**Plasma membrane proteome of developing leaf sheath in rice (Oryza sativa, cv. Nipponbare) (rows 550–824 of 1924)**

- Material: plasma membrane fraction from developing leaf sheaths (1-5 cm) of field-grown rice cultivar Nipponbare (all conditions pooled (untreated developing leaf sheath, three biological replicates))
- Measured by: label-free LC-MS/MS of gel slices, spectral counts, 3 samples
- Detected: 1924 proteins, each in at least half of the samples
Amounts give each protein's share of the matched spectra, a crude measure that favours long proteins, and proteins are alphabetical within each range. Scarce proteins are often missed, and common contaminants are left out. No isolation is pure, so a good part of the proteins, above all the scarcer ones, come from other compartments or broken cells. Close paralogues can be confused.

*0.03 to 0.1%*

| gene or accession | description |
| --- | --- |
| A0A067Y2M1 | Beta-glucosidase |
| A0A0E0FGW9 | Phospholipase D |
| A0A0E0FIY9 | VHS domain-containing protein |
| A0A0E0FPT9 | Protein kinase domain-containing protein |
| A0A0E0FS05 | Vacuolar proton pump subunit B |
| A0A0E0FX25 | Uncharacterized protein |
| A0A0E0G1Q7 | HP domain-containing protein |
| A0A0E0G5F1 | FAS1 domain-containing protein |
| A0A0E0GEN7 | Protein kinase domain-containing protein |
| A0A0E0GKD4 | Protein kinase domain-containing protein |
| A0A0E0GL44 | pyruvate decarboxylase |
| A0A0E0GNZ9 | DUF632 domain-containing protein |
| A0A0E0GSK3 | S5A_REDUCTASE domain-containing protein |
| A0A0E0GSY4 | Protein kinase domain-containing protein |
| A0A0E0GUS0 | Protein kinase domain-containing protein |
| A0A0E0GV63 | AAI domain-containing protein |
| A0A0E0GW59 | Receptor-like serine/threonine-protein kinase |
| A0A0E0GWB1 | Water stress and hypersensitive response domain-containing protein |
| A0A0E0H514 | BTB domain-containing protein |
| A0A0E0H809 | Uncharacterized protein |
| A0A0E0H8C3 | Uncharacterized protein |
| A0A0E0H9U9 | protein disulfide-isomerase |
| A0A0E0HAJ7 | Proteasome subunit beta |
| A0A0E0HDI8 | C2 domain-containing protein |
| A0A0E0HDL4 | C2 domain-containing protein |
| A0A0E0HDS0 | Annexin |
| A0A0E0HDX5 | Uncharacterized protein |
| A0A0E0HKZ2 | Coatomer subunit beta' |
| A0A0E0I2A3 | SPARK domain-containing protein |
| A0A0E0I2F4 | PPM-type phosphatase domain-containing protein |
| A0A0E0I378 | Eukaryotic translation initiation factor 5A |
| A0A0E0I3L6 | EF1_GNE domain-containing protein |
| A0A0E0ICN1 | Ribosomal_L2_C domain-containing protein |
| A0A0E0IDM6 | FAS1 domain-containing protein |
| A0A0E0IEZ0 | Ribosomal protein L22 |
| A0A0E0IFI4 | PCI domain-containing protein |
| A0A0E0IGD8 | Protein kinase domain-containing protein |
| A0A0E0II19 | Translocon Sec61/SecY plug domain-containing protein |
| A0A0E0IT22 | Phosphoinositide phospholipase C |
| A0A0E0ITA5 | Tubulin beta chain |
| A0A0E0IVG1 | 2-Hacid_dh_C domain-containing protein |
| A0A0E0IYB1 | Elongation factor 1-gamma |
| A0A0E0IYD4 | DUF3700 domain-containing protein |
| A0A0E0J230 | Protein kinase domain-containing protein |
| A0A0E0J7D3 | WD_REPEATS_REGION domain-containing protein |
| A0A0E0JAA3 | Aminopeptidase |
| A0A0E0JBN6 | Nucleobase-ascorbate transporter 3 |
| ACC1 | Acetyl-CoA carboxylase 1 |
| ADF4 | Actin-depolymerizing factor 4 |
| B1052H09.108 | Eukaryotic translation initiation factor 3 subunit I |
| B1065E10.47 | Ankyrin-like protein |
| DGK1 | diacylglycerol kinase |
| EXPA10 | Expansin-A10 |
| FAAH | Fatty acid amide hydrolase |
| FRK1 | Fructokinase-1 |
| GLYI-11 | Lactoylglutathione lyase |
| H0112G12.4 | H0112G12.4 protein |
| H0311C03.7 | Gamma-tubulin complex component |
| H2B.10 | Histone H2B.10 |
| LOC_Os03g02040 | Os03g0111200 protein |
| LOC_Os03g05740 | Os03g0151900 protein |
| LOC_Os03g21540 | Os03g0333200 protein |
| LOC_Os03g63400 | Nascent polypeptide-associated complex subunit beta |
| LOC_Os10g42940 | ADP-ribosylation factor, putative, expressed |
| LOC_Os11g06860 | Expressed protein |
| LOC_Os11g41130 | Os11g0629200 protein |
| LOC_Os12g06810 | Os12g0165000 protein |
| LOC_Os12g37560 | Phosphoinositide phospholipase C |
| OJ1112_G06.34 | Ankyrin repeat protein-like |
| OJ1136_D11.103 | Os07g0636000 protein |
| OJ1197_D06.114 | Putative receptor protein kinase |
| OJ1715_A07.14 | Putative ras-related protein |
| Os01g0256400 | Dynein light chain |
| Os01g0372700 | Os01g0372700 protein |
| Os01g0588500 | Os01g0588500 protein |
| Os01g0673600 | Os01g0673600 protein |
| Os01g0741200 | Os01g0741200 protein |
| Os01g0938900 | NAC transcription factor |
| Os02g0220500 | Os02g0220500 protein |
| Os02g0284600 | 60S ribosomal protein L27 |
| Os02g0550400 | Os02g0550400 protein |
| Os02g0554300 | Inositol 5-phosphatase 3-like protein |
| Os02g0613600 | Os02g0613600 protein |
| Os02g0718900 | ATP/ADP translocator |
| Os02g0785800 | Os02g0785800 protein |
| Os03g0196400 | CASP-like protein |
| Os03g0807700 | Os03g0807700 protein |
| Os04g0244800 | OSJNBa0091C12.3 protein |
| Os04g0462500 | G-box binding factor |
| Os04g0483500 | OSJNBa0081L15.5 protein |
| Os04g0683800 | OSJNBa0088H09.3 protein |
| Os05g0482700 | 'putative 2,3-bisphosphoglycerate-independent phosphoglycerate mutase |
| Os05g0549000 | Os05g0549000 protein |
| Os05g0577700 | Os05g0577700 protein |
| Os06g0175500 | Os06g0175500 protein |
| Os06g0604200 | Phospholipase D |
| Os07g0500300 | Chitinase III-like protein |
| Os08g0110500 | RING-type E3 ubiquitin transferase |
| Os08g0141300 | 27k vesicle-associated membrane protein-associated protein-like |
| Os08g0224700 | 26S proteasome non-ATPase regulatory subunit 1 homolog |
| Os08g0439100 | Os08g0439100 protein |
| Os08g0524600 | Os08g0524600 protein |
| Os08g0546100 | Os08g0546100 protein |
| Os09g0244900 | Os09g0244900 protein |
| Os09g0258600 | Os09g0258600 protein |
| Os09g0541500 | Os09g0541500 protein |
| Os11g0116550 | Os11g0116550 protein |
| Os11g0499600 | Os11g0499600 protein |
| Os12g0117800 | Os12g0117800 protein |
| OSIGBa0159I10.10 | OSIGBa0159I10.10 protein |
| OsI_001009 | Salt stress root protein RS1 |
| OsI_00324 | Malectin_like domain-containing protein |
| OsI_01208 | Importin subunit alpha |
| OsI_01313 | MPN domain-containing protein |
| OsI_02618 | V-type proton ATPase subunit |
| OsI_08883 | J domain-containing protein |
| OsI_09736 | RHOMBOID-like protein |
| OsI_11150 | S1 motif domain-containing protein |
| OsI_16279 | 60S ribosomal protein L6 |
| OsI_17031 | DUF4005 domain-containing protein |
| OsI_18469 | CULLIN_2 domain-containing protein |
| OsI_20177 | Usp domain-containing protein |
| OsI_21011 | Eukaryotic translation initiation factor 3 subunit D |
| OsI_22803 | Uncharacterized protein |
| OsI_23266 | T-complex protein 1 subunit gamma |
| OsI_23353 | 40S ribosomal protein S24 |
| OsI_23611 | Alba domain-containing protein |
| OsI_24663 | Protein kinase domain-containing protein |
| OsI_26120 | Malectin_like domain-containing protein |
| OsI_26912 | 40S ribosomal protein S6 |
| OsI_27553 | AB hydrolase-1 domain-containing protein |
| OsI_30027 | GOLD domain-containing protein |
| OsI_30253 | Glutaredoxin domain-containing protein |
| OsI_30987 | Chlorophyll a-b binding protein, chloroplastic |
| OsI_31602 | protein disulfide-isomerase |
| OsI_32238 | Phospholipase D |
| OsI_33459 | FAD-binding PCMH-type domain-containing protein |
| OsI_33509 | Protein kinase domain-containing protein |
| OsI_35914 | Protein kinase domain-containing protein |
| OSJNBa0070C17.20 | OSJNBa0070C17.20 protein |
| OSJNBb0081B07.10 | Os03g0823700 protein |
| OsJ_00765 | Protein kinase domain-containing protein |
| OsJ_01050 | Protein kinase domain-containing protein |
| OsJ_02311 | Protein ROOT HAIR DEFECTIVE 3 homolog |
| OsJ_04631 | Uncharacterized protein |
| OsJ_05362 | TOG domain-containing protein |
| OsJ_05390 | Pyr_redox_2 domain-containing protein |
| OsJ_07042 | LEA_2 domain-containing protein |
| OsJ_07538 | TOG domain-containing protein |
| OsJ_08153 | Clu domain-containing protein |
| OsJ_08790 | ENTH domain-containing protein |
| OsJ_09304 | Protein kinase domain-containing protein |
| OsJ_28274 | 60S ribosomal export protein NMD3 |
| OsJ_28847 | Nucleobase-ascorbate transporter 2 |
| OsJ_35559 | AP complex subunit sigma |
| OsRPN12 | 26S proteasome regulatory particle non-ATPase subunit12 |
| P0019D06.17-1 | Os01g0142800 protein |
| P0019E03.14-1 | Membrane protein-like |
| P0021G06.107 | Os07g0249200 protein |
| P0455H11.104 | Os07g0633600 protein |
| P0460C04.33-1 | V-type proton ATPase subunit a |
| P0460E08.15 | Putative permease 1 |
| P0474G09.113 | Eukaryotic translation initiation factor 3 subunit C |
| P0480E02.19-2 | Putative ribosomal protein L26 |
| P0481E12.49-1 | GTP-binding protein GTP1 |
| P0504A05.5 | Calcium-transporting ATPase |
| P0504D03.30-1 | Os01g0513700 protein |
| P0524G08.110 | Putative calcium/calmodulin-dependent protein kinase CaMK |
| P0541H01.1 | Putative beta 1,3 glucan synthase |
| PAF1 | Proteasome subunit alpha type-1 |
| Q84VF1 | Myosin heavy chain-like protein |
| RPS10-2 | Small ribosomal subunit protein eS10y |
| rup1 | Root uracil permease 1 |
| SC34 | Large ribosomal subunit protein uL16z |

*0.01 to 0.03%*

| gene or accession | protein |
| --- | --- |
| A0A0E0FK08 | Ribosomal_L7Ae domain-containing protein |
| A0A0E0FU50 | Glutamine synthetase |
| A0A0E0FZT0 | HECT domain-containing protein |
| A0A0E0GL75 | X8 domain-containing protein |
| A0A0E0GZ90 | Importin N-terminal domain-containing protein |
| A0A0E0H1S6 | Protein kinase domain-containing protein |
| A0A0E0H2B2 | PCI domain-containing protein |
| A0A0E0H2N6 | Uncharacterized protein |
| A0A0E0H5W0 | UDP-N-acetylglucosamine pyrophosphorylase |
| A0A0E0HBX9 | Ras-related protein RGP2 |
| A0A0E0HGV9 | Rac-like GTP-binding protein 2 |
| A0A0E0HIH2 | GTP-binding protein |
| A0A0E0HK32 | t-SNARE coiled-coil homology domain-containing protein |
| A0A0E0HLK6 | Serine/threonine-protein phosphatase |
| A0A0E0HMR9 | Phytocyanin domain-containing protein |
| A0A0E0HQG0 | S1-like domain-containing protein |
| A0A0E0HTV5 | Protein kinase domain-containing protein |
| A0A0E0HZY1 | Uncharacterized protein |
| A0A0E0I5Y7 | Aldedh domain-containing protein |
| A0A0E0I7D6 | 60S ribosomal protein L34 |
| A0A0E0IHV1 | ABC transporter domain-containing protein |
| A0A0E0IM98 | Protein kinase domain-containing protein |
| A0A0E0IT83 | Cellulose synthase |
| A0A0E0IWU3 | Plant intracellular Ras-group-related LRR protein 5 |
| A0A0R7VIP9 | S-adenosylmethionine synthase |
| A6MZZ6 | Ribonucloprotein |
| A6N098 | Gpi-anchored protein |
| ATPA | ATP synthase subunit alpha, mitochondrial |
| B1377B10.19 | Putative translational activator |
| cip1 | 60S ribosomal protein L13 |
| CPK5 | Calcium-dependent protein kinase 5 |
| eIF-5A | Eukaryotic translation initiation factor 5A |
| GBP | GTP-binding protein |
| H0815C01.9 | H0815C01.9 protein |
| LOC_Os03g14500 | Expressed protein |
| LOC_Os03g18910 | COBRA-like protein 7, putative, expressed |
| LOC_Os03g57340 | DnaJ protein, putative, expressed |
| LOC_Os10g33290 | Os10g0471400 protein |
| LOC_Os11g01620 | Leucine Rich Repeat family protein, expressed |
| LOC_Os11g41900 | 1-acyl-sn-glycerol-3-phosphate acyltransferase PLS1, putative, expressed |
| OJ1212_C10.13 | Eukaryotic translation initiation factor 3 subunit L |
| OJ1362_G11.15 | Putative 60S ribosomal L28 protein |
| OJ2056_H01.22-1 | Putative 60S ribosomal protein L31 |
| Os01g0335700 | Os01g0335700 protein |
| Os01g0861700 | Os01g0861700 protein |
| Os01g0862300 | Os01g0862300 protein |
| Os02g0128100 | Os02g0128100 protein |
| Os02g0287000 | 40S ribosomal protein S3a |
| Os02g0564500 | Vesicle transport protein |
| Os02g0596500 | Os02g0596500 protein |
| Os02g0622400 | Glycolipid transfer protein-like |
| Os05g0100900 | Os05g0100900 protein |
| Os05g0382900 | Annexin |
| Os06g0319700 | Os06g0319700 protein |
| Os07g0662500 | Elongation factor 1-beta |
| Os08g0242900 | Os08g0242900 protein |
| Os08g0562500 | Os08g0562500 protein |
| Os09g0408600 | Dihydrolipoamide acetyltransferase component of pyruvate dehydrogenase complex |
| Os09g0508300 | S-acyltransferase |
| Os10g0510700 | Os10g0510700 protein |
| OSIGBa0132E09-OSIGBa0108L24.16 | OSIGBa0132E09-OSIGBa0108L24.16 protein |
| OsI_029135 | Proteasome subunit alpha type-7-A |
| OsI_05922 | Uncharacterized protein |
| OsI_06659 | Vacuolar protein sorting-associated protein 29 |
| OsI_07259 | 40S ribosomal protein S8 |
| OsI_09791 | PLAC8 family protein |
| OsI_10163 | AAI domain-containing protein |
| OsI_13512 | RRM domain-containing protein |
| OsI_14395 | Clat_adaptor_s domain-containing protein |
| OsI_15649 | Uncharacterized protein |
| OsI_19548 | Uncharacterized protein |
| OsI_20315 | PRA1 family protein |
| OsI_20356 | Protein kinase domain-containing protein |
| OsI_20924 | Uncharacterized protein |
| OsI_24602 | Dirigent protein |
| OsI_25621 | Serine/threonine protein phosphatase 2A regulatory subunit |
| OsI_27268 | Xylose isomerase |
| OsI_29955 | Cytochrome b561 domain-containing protein |
| OsI_33947 | WD_REPEATS_REGION domain-containing protein |
| OsI_38062 | Uncharacterized protein |
| OSJNBa0002D18.11 | von Willebrand factor type A domain containing protein |
| OSJNBa0034B05.23 | Putative synaptobrevin-like protein |
| OSJNBa0042L16.18 | OSJNBa0042L16.18 protein |
| OSJNBa0065H10.10 | OSJNBa0065H10.10 protein |
| OsJ_01126 | Protein kinase domain-containing protein |
| OsJ_01305 | Rubrerythrin domain-containing protein |
| OsJ_03769 | Uncharacterized protein |
| OsJ_06593 | SNARE-interacting protein KEULE |
| OsJ_12325 | UBIQUITIN_CONJUGAT_2 domain-containing protein |
| OsJ_16675 | Protein kinase domain-containing protein |
| OsJ_21718 | Serine/threonine-protein phosphatase |
| OsJ_23522 | Dolichyl-diphosphooligosaccharide--protein glycosyltransferase 48 kDa subunit |
| OsJ_28236 | Transmembrane 9 superfamily member |
| OsJ_35210 | Protein kinase domain-containing protein |
| OVP3 | Os02g0802500 protein |
| P0035F08.19 | Os08g0194900 protein |
| PFP-ALPHA | Pyrophosphate--fructose 6-phosphate 1-phosphotransferase subunit alpha |
| RPN10 | 26S proteasome non-ATPase regulatory subunit 4 homolog |
| SEC31 | Sec31p |
| SRL2 | Protein SEMI-ROLLED LEAF 2 |
| TIF3K1 | Eukaryotic translation initiation factor 3 subunit K |